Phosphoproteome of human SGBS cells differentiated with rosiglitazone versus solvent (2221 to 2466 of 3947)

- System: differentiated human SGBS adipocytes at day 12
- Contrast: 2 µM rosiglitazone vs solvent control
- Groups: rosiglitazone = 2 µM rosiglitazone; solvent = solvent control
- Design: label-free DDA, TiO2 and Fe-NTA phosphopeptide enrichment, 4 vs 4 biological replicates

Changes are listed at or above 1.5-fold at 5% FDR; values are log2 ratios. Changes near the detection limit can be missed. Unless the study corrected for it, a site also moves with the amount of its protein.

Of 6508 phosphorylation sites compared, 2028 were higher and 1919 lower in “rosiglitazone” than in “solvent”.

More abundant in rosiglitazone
Poly(ADP-ribose) glycohydrolase (PARG S316) [Q86W56]: +1.6; Formin-binding protein 1 (FNBP1 S497) [Q96RU3]: +1.6; Rho GTPase-activating protein 31 (ARHGAP31 S387 and/or S388) [Q2M1Z3]: +1.6; GTPase-activating protein and VPS9 domain-containing protein 1 (GAPVD1 S757) [Q14C86]: +1.6; GRB2-associated-binding protein 2 (GAB2 T391) [Q9UQC2]: +1.6; Insulin-like growth factor-binding protein 5 (IGFBP5 S116) [P24593]: +1.6; Src substrate cortactin (CTTN S417) [Q14247]: +1.6; Golgi-specific brefeldin A-resistance guanine nucleotide exchange factor 1 (GBF1 S370) [Q92538]: +1.6; Reversion-inducing cysteine-rich protein with Kazal motifs (RECK S620) [O95980]: +1.6; Large ribosomal subunit protein P1 (RPLP1 S101) [P05386]: +1.6; Large ribosomal subunit protein P1 (RPLP1 S104) [P05386]: +1.6; Protein virilizer homolog (VIRMA S133) [Q69YN4]: +1.6; Thyroid hormone receptor-associated protein 3 (THRAP3 S939) [Q9Y2W1]: +1.6; Vesicle-fusing ATPase (NSF S207) [P46459]: +1.6; Insulin receptor substrate 2 (IRS2 S894) [Q9Y4H2]: +1.6; Tensin-3 (TNS3 S332) [Q68CZ2]: +1.6; Large ribosomal subunit protein P2 (RPLP2 S102) [P05387]: +1.6; Large ribosomal subunit protein P2 (RPLP2 S105) [P05387]: +1.6.
Eukaryotic translation initiation factor 6 (EIF6 S239 and/or T245) [P56537]: +1.6; NAD-dependent protein deacetylase sirtuin-2 (SIRT2 S23 and/or S25) [Q8IXJ6]: +1.6; Rho GTPase-activating protein 35 (ARHGAP35 S970) [Q9NRY4]: +1.5; Synemin (SYNM T598) [O15061]: +1.5; Caveolin-2 (CAV2 S20) [P51636]: +1.5; BCAS3 microtubule associated cell migration factor (BCAS3 S823) [Q9H6U6]: +1.5; Ubiquitin conjugation factor E4 B (UBE4B S105) [O95155]: +1.5; Protein FAM219A (FAM219A S115) [Q8IW50]: +1.5; Prelamin-A/C (LMNA S628) [P02545]: +1.5; Girdin (CCDC88A S1820) [Q3V6T2]: +1.5; Interleukin enhancer-binding factor 3 (ILF3 S382) [Q12906]: +1.5; Golgin subfamily A member 3 (GOLGA3 S22) [Q08378]: +1.5; CCAAT/enhancer-binding protein beta (CEBPB S231 and/or S237) [P17676]: +1.5; Epidermal growth factor receptor substrate 15-like 1 (EPS15L1 S255) [Q9UBC2]: +1.5; Apoptotic chromatin condensation inducer in the nucleus (ACIN1 S410) [Q9UKV3]: +1.5; E3 ubiquitin-protein ligase ZNRF2 (ZNRF2 S82) [Q8NHG8]: +1.5; Annexin A2 (ANXA2 S26) [P07355]: +1.5; Tubulin--tyrosine ligase-like protein 12 (TTLL12 S16) [Q14166]: +1.5.
Golgi-specific brefeldin A-resistance guanine nucleotide exchange factor 1 (GBF1 S663) [Q92538]: +1.5; Rho GTPase-activating protein 1 (ARHGAP1 S47) [Q07960]: +1.5; Protein phosphatase methylesterase 1 (PPME1 S243) [Q9Y570]: +1.5; Bcl-2-associated transcription factor 1 (BCLAF1 T494) [Q9NYF8]: +1.5; Girdin (CCDC88A T1819) [Q3V6T2]: +1.5; Dual E2 ubiquitin-conjugating enzyme/E3 ubiquitin-protein ligase BIRC6 (BIRC6 S480) [Q9NR09]: +1.5; GPALPP motifs-containing protein 1 (GPALPP1 S105) [Q8IXQ4]: +1.5; Elongation factor 1-gamma (EEF1G T46) [P26641]: +1.5; Coiled-coil domain-containing protein 43 (CCDC43 S151) [Q96MW1]: +1.5; Insulin receptor substrate 1 (IRS1 S270) [P35568]: +1.5; Kelch-like protein 22 (KLHL22 T605) [Q53GT1]: +1.5; Olfactory receptor 1M1 (OR1M1 T279 and/or S291) [Q8NGA1]: +1.5; Mth938 domain-containing protein (AAMDC S46) [Q9H7C9]: +1.5; ATP-dependent RNA helicase DDX3X (DDX3X S594) [O00571]: +1.5; Tyrosine-protein kinase ABL1 (ABL1 S265 and/or T267) [P00519]: +1.5; Tight junction protein 2 (TJP2 S978) [Q9UDY2]: +1.5; Rho guanine nucleotide exchange factor 2 (ARHGEF2 S947) [Q92974]: +1.5; Tyrosine-protein phosphatase non-receptor type 12 (PTPN12 S449) [Q05209]: +1.5.
STE20/SPS1-related proline-alanine-rich protein kinase (STK39 S385) [Q9UEW8]: +1.5; Prostaglandin E synthase 3 (PTGES3 S118) [Q15185]: +1.5; A-kinase anchor protein 12 (AKAP12 T608) [Q02952]: +1.5; Elongation factor 1-delta (EEF1D S74) [P29692]: +1.5; Inverted formin-2 (INF2 S582) [Q27J81]: +1.5; Splicing factor 3B subunit 2 (SF3B2 S360) [Q13435]: +1.5; General transcription factor II-I (GTF2I T558) [P78347]: +1.5; RNA-binding protein 14 (RBM14 T206) [Q96PK6]: +1.5; Zinc finger protein 609 (ZNF609 S413) [O15014]: +1.5; Protein PRRC2A (PRRC2A T1126) [P48634]: +1.5; RNA-binding protein 12B (RBM12B S638) [Q8IXT5]: +1.5; H(+)/Cl(-) exchange transporter 7 (CLCN7 S60) [P51798]: +1.5; Eukaryotic translation initiation factor 4B (EIF4B S93) [P23588]: +1.5; Deoxynucleoside triphosphate triphosphohydrolase SAMHD1 (SAMHD1 S18) [Q9Y3Z3]: +1.5; CXADR-like membrane protein (CLMP T317 and/or S319) [Q9H6B4]: +1.5; pre-mRNA 3' end processing protein WDR33 (WDR33 S1279) [Q9C0J8]: +1.5; 5'-AMP-activated protein kinase subunit beta-2 (PRKAB2 S39 and/or T40) [O43741]: +1.5; SH2/SH3 adapter protein NCK1 (NCK1 S85) [P16333]: +1.5.
Membrane-associated progesterone receptor component 1 (PGRMC1 S57) [O00264]: +1.5; Band 4.1-like protein 2 (EPB41L2 S87) [O43491]: +1.5; Calcium/calmodulin-dependent protein kinase type II subunit delta (CAMK2D S330) [Q13557]: +1.5; Intermembrane lipid transfer protein VPS13D (VPS13D S1138) [Q5THJ4]: +1.5; Splicing factor 3B subunit 2 (SF3B2 T780) [Q13435]: +1.5; SH2/SH3 adapter protein NCK1 (NCK1 S89) [P16333]: +1.5; Rho-associated protein kinase 2 (ROCK2 S1133) [O75116]: +1.5; Rho-associated protein kinase 2 (ROCK2 S1137) [O75116]: +1.5; Prostaglandin E synthase 3 (PTGES3 S113) [Q15185]: +1.5; Calcium-regulated heat-stable protein 1 (CARHSP1 S52) [Q9Y2V2]: +1.5; PEST proteolytic signal-containing nuclear protein (PCNP S108) [Q8WW12]: +1.5; General transcription factor IIF subunit 1 (GTF2F1 S391) [P35269]: +1.5; Vimentin (VIM S7) [P08670]: +1.5; Vimentin (VIM S5) [P08670]: +1.5; Diacylglycerol O-acyltransferase 1 (DGAT1 S18) [O75907]: +1.5; Sorting nexin-15 (SNX15 S201) [Q9NRS6]: +1.5; Caveolin-2 (CAV2 S18) [P51636]: +1.5; Serine/threonine-protein kinase B-raf (BRAF S729) [P15056]: +1.5.
Serine/threonine-protein kinase MRCK alpha (CDC42BPA S1654) [Q5VT25]: +1.5; WASH complex subunit 2C (WASHC2C S539) [Q9Y4E1]: +1.5; 182 kDa tankyrase-1-binding protein (TNKS1BP1 S936) [Q9C0C2]: +1.5; PRKC apoptosis WT1 regulator protein (PAWR S259) [Q96IZ0]: +1.4; General transcription factor IIF subunit 1 (GTF2F1 T446) [P35269]: +1.4; Insulin receptor substrate 1 (IRS1 S1101) [P35568]: +1.4; Oxysterol-binding protein 1 (OSBP S351) [P22059]: +1.4; Tensin-1 (TNS1 S1453) [Q9HBL0]: +1.4; Fermitin family homolog 2 (FERMT2 S332 and/or S339) [Q96AC1]: +1.4; Intermembrane lipid transfer protein VPS13D (VPS13D T1761 and/or S1765) [Q5THJ4]: +1.4; Transcription intermediary factor 1-beta (TRIM28 T599) [Q13263]: +1.4; Kanadaptin (SLC4A1AP T416) [Q9BWU0]: +1.4; Leucine-rich repeat-containing protein 47 (LRRC47 S518) [Q8N1G4]: +1.4; KN motif and ankyrin repeat domain-containing protein 2 (KANK2 S540) [Q63ZY3]: +1.4; Patatin-like phospholipase domain-containing protein 2 (PNPLA2 S428) [Q96AD5]: +1.4; Zinc finger CCCH domain-containing protein 11A (ZC3H11A S290) [O75152]: +1.4; Protein CDV3 homolog (CDV3 S106) [Q9UKY7]: +1.4; La-related protein 4 (LARP4 S583) [Q71RC2]: +1.4.
ESF1 homolog (ESF1 S657 and/or S663) [Q9H501]: +1.4; Rho guanine nucleotide exchange factor 2 (ARHGEF2 S960) [Q92974]: +1.4; Phosphatidylserine synthase 2 (PTDSS2 S16) [Q9BVG9]: +1.4; Protein FAM174C (FAM174C T124) [Q9BVV8]: +1.4; Protein FAM174C (FAM174C S117) [Q9BVV8]: +1.4; M-phase phosphoprotein 8 (MPHOSPH8 S51) [Q99549]: +1.4; Arf-GAP with GTPase, ANK repeat and PH domain-containing protein 1 (AGAP1 S521) [Q9UPQ3]: +1.4; Signal transducer and activator of transcription 5A (STAT5A S127) [P42229]: +1.4; Maestro heat-like repeat-containing protein family member 9 (MROH9 S354 and/or S357) [Q5TGP6]: +1.4; Serine/arginine repetitive matrix protein 2 (SRRM2 S1102) [Q9UQ35]: +1.4; CLIP-associating protein 2 (CLASP2 S596) [O75122]: +1.4; PPP2R1A-PPP2R2A-interacting phosphatase regulator 1 (PABIR1 S270) [Q96E09]: +1.4; Kinesin light chain 2 (KLC2 S508) [Q9H0B6]: +1.4; BMP-2-inducible protein kinase (BMP2K S826 and/or T829) [Q9NSY1]: +1.4; Kinesin-like protein KIF21A (KIF21A S853) [Q7Z4S6]: +1.4.

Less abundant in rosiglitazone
Matrix-remodeling-associated protein 7 (MXRA7 S144) [P84157]: -1.4; B-cell CLL/lymphoma 7 protein family member C (BCL7C T111 and/or S122) [Q8WUZ0]: -1.4; Sorbin and SH3 domain-containing protein 2 (SORBS2 S245) [O94875]: -1.4; Small glutamine-rich tetratricopeptide repeat-containing protein beta (SGTB S297) [Q96EQ0]: -1.4; Cip1-interacting zinc finger protein (CIZ1 T244) [Q9ULV3]: -1.4; Myristoylated alanine-rich C-kinase substrate (MARCKS S167) [P29966]: -1.4; Arf-GAP with SH3 domain, ANK repeat and PH domain-containing protein 2 (ASAP2 S822) [O43150]: -1.4; Cytoplasmic dynein 1 light intermediate chain 1 (DYNC1LI1 T508) [Q9Y6G9]: -1.4; Chromodomain-helicase-DNA-binding protein 2 (CHD2 S1799 and/or S1801) [O14647]: -1.4; PDZ and LIM domain protein 7 (PDLIM7 T251) [Q9NR12]: -1.4; Gap junction alpha-1 protein (GJA1 S365) [P17302]: -1.4; Catenin delta-1 (CTNND1 S230) [O60716]: -1.3.
Eukaryotic translation initiation factor 3 subunit B (EIF3B T68) [P55884]: -1.3; Myosin-9 (MYH9 S841) [P35579]: -1.3; TRAF2 and NCK-interacting protein kinase (TNIK S680) [Q9UKE5]: -1.3; Nestin (NES S680) [P48681]: -1.3; Chromodomain-helicase-DNA-binding protein 3 (CHD3 S713 and/or T715) [Q12873]: -1.3; Serine/arginine-rich splicing factor 11 (SRSF11 S456) [Q05519]: -1.3; RNA-binding protein 12B (RBM12B S278 and/or S280) [Q8IXT5]: -1.3; LIM and calponin homology domains-containing protein 1 (LIMCH1 S670) [Q9UPQ0]: -1.3; Actin, cytoplasmic 1 (ACTB S234) [P60709]: -1.3; PDZ domain-containing protein 8 (PDZD8 S521) [Q8NEN9]: -1.3; Phosphofurin acidic cluster sorting protein 1 (PACS1 S534) [Q6VY07]: -1.3; Protein Niban 1 (NIBAN1 S602) [Q9BZQ8]: -1.3.
Tyrosine-protein phosphatase non-receptor type 21 (PTPN21 S660) [Q16825]: -1.3; Protein scribble homolog (SCRIB S502) [Q14160]: -1.3; Formin-like protein 2 (FMNL2 S1016) [Q96PY5]: -1.3; 5'-AMP-activated protein kinase catalytic subunit alpha-1 (PRKAA1 S172 and/or S187) [Q13131]: -1.3; Putative RNA-binding protein 15B (RBM15B S267) [Q8NDT2]: -1.3; Prolow-density lipoprotein receptor-related protein 1 (LRP1 S4520) [Q07954]: -1.3; Rap guanine nucleotide exchange factor 2 (RAPGEF2 S579) [Q9Y4G8]: -1.3; Palmitoyltransferase ZDHHC5 (ZDHHC5 S554) [Q9C0B5]: -1.3; Unconventional myosin-IXb (MYO9B S1115) [Q13459]: -1.3; Signal-induced proliferation-associated protein 1 (SIPA1 S55) [Q96FS4]: -1.3; Plectin (PLEC S4642) [Q15149]: -1.3; Unconventional myosin-IXb (MYO9B S716) [Q13459]: -1.3.
Transcription elongation factor A protein-like 3 (TCEAL3 S86) [Q969E4]: -1.3; Cyclin-dependent kinase 17 (CDK17 S122) [Q00537]: -1.3; Neuroblast differentiation-associated protein AHNAK (AHNAK T5839) [Q09666]: -1.3; La-related protein 1B (LARP1B S340) [Q659C4]: -1.3; Elongation factor 2 (EEF2 T57) [P13639]: -1.3; Centrosomal protein 43 (CEP43 T143 and/or T144) [O95684]: -1.3; Astrocytic phosphoprotein PEA-15 (PEA15 S116) [Q15121]: -1.3; ARF GTPase-activating protein GIT2 (GIT2 S415) [Q14161]: -1.3; Nuclear receptor corepressor 2 (NCOR2 S215) [Q9Y618]: -1.3; Eukaryotic translation initiation factor 4E-binding protein 1 (EIF4EBP1 T68) [Q13541]: -1.3; Nexilin (NEXN S357) [Q0ZGT2]: -1.3; Microtubule cross-linking factor 1 (MTCL1 T1417 and/or S1421) [Q9Y4B5]: -1.3.
Coiled-coil domain-containing protein 85A (CCDC85A S313) [Q96PX6]: -1.3; Band 4.1-like protein 2 (EPB41L2 S627) [O43491]: -1.3; Synaptopodin-2 (SYNPO2 T755) [Q9UMS6]: -1.3; Insulin receptor substrate 2 (IRS2 S1176) [Q9Y4H2]: -1.3; Histone deacetylase 7 (HDAC7 S364) [Q8WUI4]: -1.3; Proline-rich protein 15 (PRR15 S56) [Q8IV56]: -1.3; Microtubule-associated protein 1A (MAP1A S1283) [P78559]: -1.3; Protein Niban 2 (NIBAN2 S641) [Q96TA1]: -1.3; Catenin delta-1 (CTNND1 S352) [O60716]: -1.3; Trans-Golgi network integral membrane protein 2 (TGOLN2 S298) [O43493]: -1.3; Echinoderm microtubule-associated protein-like 4 (EML4 S144) [Q9HC35]: -1.3; Pleckstrin homology-like domain family B member 1 (PHLDB1 S404) [Q86UU1]: -1.3.
Synaptopodin-2 (SYNPO2 T610) [Q9UMS6]: -1.3; Filamin-B (FLNB S2137) [O75369]: -1.3; Single-stranded DNA-binding protein 4 (SSBP4 S342) [Q9BWG4]: -1.3; PH and SEC7 domain-containing protein 3 (PSD3 S1009 and/or S1011) [Q9NYI0]: -1.3; FERM, ARHGEF and pleckstrin domain-containing protein 2 (FARP2 S439) [O94887]: -1.3; Plectin (PLEC S4382) [Q15149]: -1.3; DENN domain-containing protein 4C (DENND4C S1297) [Q5VZ89]: -1.3; Protein GOLM2 (GOLM2 S233) [Q6P4E1]: -1.3; Protein phosphatase 1 regulatory subunit 12A (PPP1R12A T853) [O14974]: -1.3; Microtubule cross-linking factor 1 (MTCL1 S1808) [Q9Y4B5]: -1.3; Mitogen-activated protein kinase-binding protein 1 (MAPKBP1 S868) [O60336]: -1.3; Nuclear pore complex protein Nup88 (NUP88 S50) [Q99567]: -1.3.
Coiled-coil domain-containing protein 8 (CCDC8 S261) [Q9H0W5]: -1.3; Tumor necrosis factor alpha-induced protein 8 (TNFAIP8 S3) [O95379]: -1.3; Methyl-CpG-binding protein 2 (MECP2 S78) [P51608]: -1.3; Tensin-1 (TNS1 T1243) [Q9HBL0]: -1.3; Phosphatidylinositol 4-kinase type 2-alpha (PI4K2A S462 and/or T466) [Q9BTU6]: -1.3; Cerebellar degeneration-related protein 2-like (CDR2L T154) [Q86X02]: -1.3; LIM domain only protein 7 (LMO7 S276) [Q8WWI1]: -1.3; LIM domain only protein 7 (LMO7 S706) [Q8WWI1]: -1.3; Ankycorbin (RAI14 S412) [Q9P0K7]: -1.3; REST corepressor 3 (RCOR3 S156) [Q9P2K3]: -1.3; Stromal interaction molecule 1 (STIM1 S608) [Q13586]: -1.3; Band 4.1-like protein 2 (EPB41L2 T600) [O43491]: -1.3.
Tripartite motif-containing protein 16 (TRIM16 T55) [O95361]: -1.3; ELKS/Rab6-interacting/CAST family member 1 (ERC1 S17) [Q8IUD2]: -1.3; Cyclin-dependent kinase 13 (CDK13 S437 and/or S439) [Q14004]: -1.3; RalBP1-associated Eps domain-containing protein 1 (REPS1 T544) [Q96D71]: -1.3; Sodium-dependent phosphate transporter 2 (SLC20A2 S256) [Q08357]: -1.3; Oligophrenin-1 (OPHN1 S652) [O60890]: -1.3; SAM and SH3 domain-containing protein 1 (SASH1 S821) [O94885]: -1.3; Vinculin (VCL S795) [P18206]: -1.3; Synaptopodin-2 (SYNPO2 S623) [Q9UMS6]: -1.3; Histone deacetylase 7 (HDAC7 S155) [Q8WUI4]: -1.3; Protein Niban 2 (NIBAN2 T651) [Q96TA1]: -1.3; Synaptopodin-2 (SYNPO2 T787) [Q9UMS6]: -1.3.
Microtubule-associated protein 4 (MAP4 S99) [P27816]: -1.3; Serine/arginine repetitive matrix protein 2 (SRRM2 S1387) [Q9UQ35]: -1.3; Prolow-density lipoprotein receptor-related protein 1 (LRP1 T4524) [Q07954]: -1.3; Protein Shroom3 (SHROOM3 S439 and/or S443) [Q8TF72]: -1.3; LIM and calponin homology domains-containing protein 1 (LIMCH1 S975) [Q9UPQ0]: -1.3; Synaptopodin (SYNPO S501) [Q8N3V7]: -1.3; Calcium-regulated heat-stable protein 1 (CARHSP1 S30) [Q9Y2V2]: -1.3; [F-actin]-monooxygenase MICAL1 (MICAL1 S613) [Q8TDZ2]: -1.3; Apoptosis-stimulating of p53 protein 2 (TP53BP2 S480) [Q13625]: -1.2; Nuclear receptor coactivator 7 (NCOA7 S502) [Q8NI08]: -1.2; Oxysterol-binding protein 1 (OSBP T377) [P22059]: -1.2; Eukaryotic translation initiation factor 4E-binding protein 1 (EIF4EBP1 S65) [Q13541]: -1.2.
Junctional cadherin 5-associated protein (JCAD S1198) [Q9P266]: -1.2; Actin, cytoplasmic 1 (ACTB S233) [P60709]: -1.2; Adenylyl cyclase-associated protein 1 (CAP1 T307) [Q01518]: -1.2; Myocyte-specific enhancer factor 2D (MEF2D S251) [Q14814]: -1.2; Dynamin-binding protein (DNMBP S1369 and/or S1371) [Q6XZF7]: -1.2; Microtubule-associated protein 4 (MAP4 S636) [P27816]: -1.2; TSC22 domain family protein 4 (TSC22D4 T229) [Q9Y3Q8]: -1.2; Adenylyl cyclase-associated protein 1 (CAP1 S308) [Q01518]: -1.2; TSC22 domain family protein 4 (TSC22D4 S225) [Q9Y3Q8]: -1.2; Inactive tyrosine-protein kinase PEAK1 (PEAK1 S568 and/or S572) [Q9H792]: -1.2; Septin-7 (SEPTIN7 S334) [Q16181]: -1.2; Palladin (PALLD S893) [Q8WX93]: -1.2.
Formin-binding protein 1-like (FNBP1L S505) [Q5T0N5]: -1.2; Unconventional myosin-IXb (MYO9B S1290) [Q13459]: -1.2; PDZ and LIM domain protein 1 (PDLIM1 S90) [O00151]: -1.2.